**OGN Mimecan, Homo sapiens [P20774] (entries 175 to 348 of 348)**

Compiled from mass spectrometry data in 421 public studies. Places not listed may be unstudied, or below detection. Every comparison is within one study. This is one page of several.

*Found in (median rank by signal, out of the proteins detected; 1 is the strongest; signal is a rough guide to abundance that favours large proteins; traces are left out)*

cerebellum | rank 1500 of 3500 (2 studies)
premotor cortex | rank 1600 of 3700 (1 study)
colorectal adenoma | rank 1900 of 5200 (2 studies, 900 to 3000)
uterine fluid | rank 1400 of 2400 (1 study)
olfactory bulb | rank 1500 of 3000 (2 studies, 1000 to 2000)
urine | rank 1300 of 2300 (4 studies, 940 to 1600)
seminal vesicle | rank 1200 of 1800 (1 study)
lentoid bodies | rank 2700 of 8700 (1 study)
cartilage chondrocytes | rank 1700 of 3100 (1 study)
thrombus | rank 1500 of 2300 (1 study)
vertebra | rank 2300 of 5700 (1 study)
colon organoids | rank 2700 of 7500 (1 study)
small airway | rank 1600 of 2600 (1 study)
esophageal epithelium | rank 1600 of 2500 (1 study)
Huh7 xenograft tumor (Homo sapiens with Mus musculus) | rank 2100 of 4400 (1 study)
hippocampal graft (Homo sapiens with Mus musculus) | rank 2800 of 7600 (1 study)
vertebra bone marrow | rank 2400 of 5400 (1 study)
cardiac organoids | rank 1900 of 3400 (1 study)
WI-38 cells | rank 1700 of 2500 (1 study)
frontal cortex | rank 2200 of 4100 (3 studies, 1200 to 2800)
middle temporal gyrus | rank 2000 of 3200 (1 study)
Merkel cell carcinoma xenograft tumor (Homo sapiens with Mus musculus) | rank 3600 of 11000 (1 study)
kidney organoids | rank 2100 of 3500 (1 study)
sensorimotor cortex | rank 2100 of 3200 (1 study)
honeycomb cyst airway | rank 2200 of 3500 (1 study)
high-grade glioma | rank 2700 of 4600 (1 study)
brainstem | rank 2500 of 4000 (1 study)
intermediate monocytes | rank 2600 of 4100 (1 study)
hippocampus | rank 2800 of 4500 (2 studies, 2700 to 2800)
epidermis of skin equivalent | rank 2500 of 3700 (1 study)
cerebral organoids | rank 3400 of 6800 (2 studies, 2800 to 4100)
glioblastoma | rank 3800 of 6400 (3 studies, 480 to 6800)
brain | rank 3500 of 5100 (1 study)
white matter | rank 4100 of 6900 (1 study)
synovial fibroblasts | rank 3900 of 6000 (1 study)
SW620 cells | rank 4300 of 7200 (1 study)
cerebral cortex | rank 3800 of 5600 (3 studies, 1800 to 4600)
urothelial cells | rank 4500 of 7500 (1 study)
urothelial cells (Homo sapiens with BK polyomavirus) | rank 4600 of 7500 (1 study)
placenta barrier model | rank 4900 of 7200 (1 study)
prefrontal cortex | rank 5400 of 8500 (1 study)
PSN1 cells | rank 6000 of 8900 (1 study)

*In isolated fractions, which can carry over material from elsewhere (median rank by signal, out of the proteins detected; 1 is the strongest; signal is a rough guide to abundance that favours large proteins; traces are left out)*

lung, insoluble fraction | rank 4 of 1400 (1 study)
aorta, whole extract | rank 19 of 1200 (1 study)
dermis, guanidine-extractable matrix | rank 7 of 140 (1 study)
aorta, anion exchange late peak | rank 22 of 1200 (1 study)
aorta, heparin cation exchange peak | rank 29 of 1900 (1 study)
aorta, anion exchange early peak | rank 26 of 1200 (1 study)
omentum, extracellular matrix | rank 21 of 730 (1 study)
aortic valve, core matrisome extract | rank 27 of 740 (1 study)
skin, soluble ECM extract | rank 31 of 700 (1 study)
cerebrospinal fluid, bead-enriched fraction | rank 38 of 880 (1 study)
articular cartilage explants, culture medium | rank 29 of 460 (1 study)
ovary, extracellular matrix-enriched fraction | rank 24 of 220 (1 study)
cerebrospinal fluid, extracellular vesicles | rank 60 of 1300 (1 study)
fimbria, extracellular matrix-enriched fraction | rank 20 of 110 (1 study)
fallopian tube, extracellular matrix-enriched fraction | rank 21 of 120 (1 study)
lung scaffold, decellularized extracellular matrix | rank 49 of 480 (1 study)
placenta, extracellular matrix | rank 84 of 1100 (1 study)
palmar fascia, culture medium | rank 34 of 140 (1 study)
MDA-MB-231 cells, exosomes | rank 68 of 530 (1 study)
brain microvascular endothelial cells, extracellular vesicles | rank 120 of 1500 (1 study)
cerebral cortex, microvessels | rank 260 of 6100 (1 study)
atherosclerotic plaque, culture medium | rank 73 of 470 (1 study)
breast adipose tissue, extracellular vesicles | rank 170 of 2300 (1 study)
cerebrospinal fluid, depleted of abundant proteins | rank 100 of 750 (3 studies, 85 to 100)
osteochondral explant culture medium, culture medium | rank 78 of 450 (1 study)
palmar fascia, decellularized extracellular matrix | rank 88 of 430 (1 study)
brain tumor, extracellular matrix | rank 79 of 340 (1 study)
skin, cellular extract | rank 170 of 1500 (1 study)
lung, soluble fraction | rank 270 of 2300 (1 study)
amniotic fluid, depleted of abundant proteins (Homo sapiens with Human cytomegalovirus) | rank 180 of 960 (1 study)
amniotic fluid, extracellular vesicles | rank 360 of 3400 (3 studies, 210 to 420)
dermis, salt-extractable matrix | rank 160 of 640 (1 study)
placental mesenchymal stromal cells, extracellular vesicles | rank 200 of 880 (1 study)
brain, extracellular matrix | rank 260 of 1200 (1 study)
blood plasma, perchloric acid-soluble fraction | rank 190 of 660 (1 study)
carotid atherosclerotic plaque, extracellular vesicles | rank 280 of 1100 (1 study)
blood plasma, depleted of abundant proteins | rank 290 of 1000 (5 studies, 150 to 600)
liver, RIPA-insoluble fraction | rank 370 of 1600 (1 study)
MHCCLM3 cells, extracellular vesicles | rank 370 of 1500 (1 study)
MHCC97L cells, extracellular vesicles | rank 370 of 1500 (1 study)
brain microvessels, microvessels | rank 390 of 1600 (1 study)
C91/PL cells, virions (Homo sapiens with Human T-lymphotropic virus 1) | rank 470 of 2100 (1 study)
MIHA cells, extracellular vesicles | rank 440 of 1800 (1 study)
NCI-H358 cells in decellularized lung scaffold, extracellular matrix extract (Homo sapiens with Rattus norvegicus) | rank 630 of 3000 (1 study)
A549 cells, late endosomes (Homo sapiens with Influenza A virus) | rank 1700 of 7200 (1 study)

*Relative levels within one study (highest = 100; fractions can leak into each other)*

haematopoietic and lymphoid cancer cell lines 100, soft tissue cancer cell lines 67, bone cancer cell lines 65, pleura cancer cell lines 45, down to thyroid cancer cells 26
SUM185PE cells 100, MDA-MB-468 cells 85, MDA-MB-453 cells 84, HCC1937 cells 76, down to MDA-MB-231 cells 43
dermis 100, subcutis 56, epidermis 2, stratum corneum 1
CCRF-CEM cells 100, HPB-ALL cells 73, PF-382 cells 62, A3 cells 52, down to LC4-1 cells 7
fibroblastic foci 100, mature scar 81, lung alveoli 22
skull 100, vertebra 21, pelvis 10
white adipose tissue 100, stromal vascular fraction 5, adipocytes 1
gastric tumor stroma 100, gastric tumor tissue immune cells 29, gastric tumor tissue 14

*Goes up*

human A549 lung adenocarcinoma cells; bleomycin (60 ug/mL, 72 h) vs DMSO control: 2× (n=5)
serum from human adults depleted of abundant proteins; 4 months after COVID-19 vs acute phase: 1.9× (n=16)
cerebrospinal fluid from human donors; 0.1% blood spike-in vs no blood: 1.7× (n=4)
cerebrospinal fluid from human donors; 1% blood spike-in vs no blood: 2.1× (n=4)
normal human dermal fibroblasts cultured in vitro; conversion into adipocyte-like cells vs non-converted fibroblasts: quantified only in Adipocyte-like (n=6)
esophageal biopsies from humans; Barrett's esophagus vs normal esophagus: 6.7× (n=5)
left ventricular myocardium of adult women; non-peripartum cardiomyopathy vs healthy donors: 1.8× (n=4)
human HT-1080 fibrosarcoma cells; RSL3 vs vehicle (DMSO): 1.6× (n=3)
proliferative early-passage human IMR90 lung fibroblasts; hydrogen peroxide (2 h, lysed 24 h later) vs untreated: 1.5× (n=3)
human iPSC-derived cardiomyocytes; day 60 vs day 5 of maturation, cTnC D65A mutant: 13× (n=3)
formalin-fixed paraffin-embedded kidney transplant biopsies from patients; T-cell-mediated rejection vs stable graft function control: 4.5× (n=5, technical repeats)
kidney organoids differentiated from human induced pluripotent stem cells; day 34 vs day 22 of differentiation: 81× (n=3)
formalin-fixed paraffin-embedded liver tissue from patients with hepatocellular carcinoma; lymphocyte-rich hepatocellular carcinoma vs adjacent normal tissue: 1.5× (n=13)
human high-grade serous ovarian cancer cells; BCL2 inhibitor (72 h) vs DMSO: 3.3× (n=3)
laser-microdissected cells from formalin-fixed prostate tissue of a patient with signet ring cell carcinoma; signet ring carcinoma cells vs non-cancerous epithelial cells: 2.1× (n=3)
right ventricular myocardium of human hearts; HFrEF with right ventricular dysfunction vs non-failing donor hearts: 2.1× (n=10)
human SW1222 colorectal cancer cells; acidic pH 6.4 vs pH 7.4, both in hypoxia: 2.2× (n=3)
human SW620 colorectal adenocarcinoma cells; Pladienolide B (1.5 nM, 48 h) vs untreated: 1.4× (n=3)
formalin-fixed paraffin-embedded testis biopsies from men with azoospermia; Sertoli cell only syndrome vs obstructive azoospermia with normal spermatogenesis: 1.7× (n=9)
urine of adult people; CKD stage 5 vs healthy controls: 12× (n=6)
urine of adult people; CKD stage 5 vs CKD stage 1: 22× (n=9)
urine of people in living kidney transplantation; recipients 4 weeks after transplantation vs donors before transplantation: 7× (n=23)
urine of people in living kidney transplantation; recipients 1 year after transplantation vs donors before transplantation: 5.6× (n=4)
decalcified lumbar vertebral cancellous bone from human cadavers; osteoblastic vs osteolytic prostate cancer bone metastasis: 1.4× (n=14)
visceral abdominal adipose tissue of adults; severe obesity vs non-obese controls: 1.7× (n=16)

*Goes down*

adrenal gland tissue from children; adrenocortical tumour vs normal adrenal tissue: 12× (n=32)
albumin-depleted amniotic fluid from pregnant women; about 31-33 weeks vs about 20 weeks of gestation: 1.7× (n=7)
albumin-depleted amniotic fluid from pregnant women; about 31-33 weeks vs about 26 weeks of gestation: 2× (n=7)
extracellular vesicles isolated from human amniotic fluid; term vs second trimester gestation: 3× (n=6)
ascending colon biopsies from pediatric patients; Crohn's disease affected area vs control: 2.6× (n=32)
ascending colon biopsies from pediatric patients; ulcerative colitis affected area vs control: 2.4× (n=30)
surgically resected breast tissue from patients with triple-negative breast cancer; triple-negative breast tumor vs matched adjacent non-tumor tissue: 4.2× (n=9)
laser-capture microdissected lobular epithelium and peri-lobular stroma from breast tissue of premenopausal women; ulipristal acetate (12 weeks) vs before treatment: 2× (n=4)
buccal mucosa tissue of human patients; oral squamous cell carcinoma vs normal-looking adjacent mucosa: quantified only in normal control (n=4)
human carotid artery tissue; complicated lesion vs atheromatous plaque: quantified only in atheroma (n=5)
human carotid artery tissue; complicated lesion vs atheromatous plaque: quantified only in Atheroma (n=5)
cerebrospinal fluid from human patients; subarachnoid hemorrhage vs control: 1.7× (n=4)
extracellular vesicles isolated from the interstitium of human colon tissue; colon tumour vs non-tumour mucosa: 3.7× (n=10)
formalin-fixed paraffin-embedded tissue from colorectal cancer patients; primary colorectal cancer tumour vs normal colon tissue: 4.3× (n=16)
colon tissue of patients with metastatic colorectal cancer; primary colorectal carcinoma vs normal adjacent mucosa: 32× (n=4)
colon tissue from colorectal cancer patients; colorectal cancer tumor vs adjacent normal tissue: 50× (n=45)
colorectal adenocarcinoma tissue of colorectal cancer patients vs colonic mucosa of colorectal cancer patients; colorectal adenocarcinoma vs matched benign colonic mucosa: 8.5× (n=15)
microdissected parenchymal regions of pancreas from pancreatic ductal adenocarcinoma patients; neoplastic parenchyma vs histologically healthy acinar parenchyma: 2.5× (n=9)
laser-microdissected epithelial cells from human fallopian tube lesions and high-grade serous carcinoma; invasive carcinoma vs FOXJ1-negative epithelium: 4.9× (n=6)
ileal biopsies from patients with Crohn's disease; ulcer edge vs paired non-involved tissue: 1.5× (n=8)
proliferative early-passage human IMR90 lung fibroblasts; Inflachromene (5 days) vs untreated: 4.1× (n=3)
human induced pluripotent stem cells 201B7 vs human dermal fibroblasts HDF1388 in culture; iPSC 201B7 vs parental dermal fibroblasts: quantified only in Fibroblasts (n=3)
infrarenal abdominal aorta tissue from human adults; aneurysm tissue without thrombus vs control aorta: 3.8× (n=5)
intestinal biopsies (ileum or colon) from newly diagnosed, treatment-naive patients and healthy controls; Crohn's disease vs healthy control: 2.2× (n=67)
iPSC-derived kidney organoids at day 20 of differentiation; hypoxia (1% O2, 48 h) vs normoxia at day 20: 1.7× (n=4)
fresh-frozen tumour tissue from patients with liver or bile duct cancers; hepatocellular carcinoma vs intrahepatic cholangiocarcinoma on normal liver: 3.4× (n=6)
liver tissue of patients with metastatic colorectal cancer vs colon tissue of patients with metastatic colorectal cancer; liver metastasis vs normal adjacent colon mucosa: 22× (n=4)
immune cell-depleted cell pellets (tumor, hepatocyte and stromal cells) from liver tissue of patients with hepatocellular carcinoma; hepatocellular carcinoma tumor vs adjacent non-tumorous liver: 2.9× (n=29)
surgically resected lung tissue from lung adenocarcinoma patients; lung adenocarcinoma vs matched adjacent normal lung: 3.1× (n=22)
lung tissue of non-small cell lung cancer patients; lung tumor vs normal tumor-adjacent tissue: 2.2× (n=25)
early-stage non-small cell lung cancer tumours; squamous cell carcinoma vs adenocarcinoma: 1.5× (n=32)
early-stage non-small cell lung cancer tumours; large cell carcinoma vs adenocarcinoma: 1.6× (n=22)
serum-free culture medium of human MDA-MB-231 breast cancer cells; palbociclib (7 days) vs DMSO: 1.8× (n=3)
skin biopsies of human volunteers and psoriasis patients; psoriatic lesional skin vs healthy skin: 3.9× (n=5)
skin biopsies of human volunteers and psoriasis patients; lesional vs normally looking skin of psoriasis patients: 3× (n=5)
full-thickness skin biopsies from leg wounds of healthy older adults; 2 days after wounding vs 1 day after wounding: 3× (n=14)
full-thickness skin biopsies from leg wounds of healthy older adults; 7 days after wounding vs 1 day after wounding: 3.3× (n=14)
sonicate fluid from arthroplasty components removed at revision surgery from people; periprosthetic joint infection vs non-infectious arthroplasty failure: 4.4× (n=24)
tissue-engineered human veins; reconditioning with whole blood vs decellularized: 1.7× (n=15)

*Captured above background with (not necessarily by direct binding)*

anti-FLAG pull-downs from human CHLA-266 atypical teratoid rhabdoid tumor cells; 3xFLAG-AMBRA1 pull-down vs 3xFLAG alone, both with pevonedistat: 2.5× (n=5)

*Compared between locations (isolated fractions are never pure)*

Homo sapiens A549 cells; late vs early endosomes, infected without amphotericin B: 3.6× higher (n=3)
Homo sapiens; primary adipocytes vs stromal vascular fraction: 8.3× lower (n=7)
cortical brain tissue of healthy adult humans; isolated cerebral vessels vs bulk cortical tissue: 8.7× higher (n=4)
Homo sapiens; fibroblastic focus vs adjacent alveoli: 4.6× higher (n=6)
laser-capture microdissected formalin-fixed lung tissue from humans; fibroblastic foci vs IPF alveoli: 5.1× higher (n=12)
Homo sapiens; tumor cell regions vs cancer-associated fibroblast regions: 7.1× lower (n=3)
laser-microdissected formalin-fixed paraffin-embedded lung sections from people with idiopathic pulmonary fibrosis; blood vessels vs alveoli: 11× higher (n=3)
Homo sapiens; islets vs exocrine tissue, non-pregnant: 2.1× lower (n=6)
Homo sapiens; stroma vs tumor epithelium: 33× higher (n=15)
Homo sapiens; skull vs pelvis: 10× higher (n=15)
Homo sapiens; skull vs vertebra: 4.7× higher (n=15)
Homo sapiens; tumor cell compartment vs stroma compartment, primary tumor: 14× lower (n=12)
Homo sapiens; visceral vs subcutaneous adipose tissue: 3.9× higher (n=32)
Homo sapiens; whole adipose tissue vs stromal vascular fraction: 20× higher (n=7)